XP_020953010.1, EH domain-containing protein 4 in Sus scrofa

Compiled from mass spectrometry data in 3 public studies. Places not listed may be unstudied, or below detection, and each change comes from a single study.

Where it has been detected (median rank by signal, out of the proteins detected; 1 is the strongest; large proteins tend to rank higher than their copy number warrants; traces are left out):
heart	rank 370 of 1300 (2 studies, 300 to 450)
muscle satellite cells	rank 1100 of 2700 (1 study)

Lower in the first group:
satellite cells isolated from skeletal muscle of 3-day-old pigs and expanded in culture | differentiated vs proliferating, DMD | 2.1× (n=4)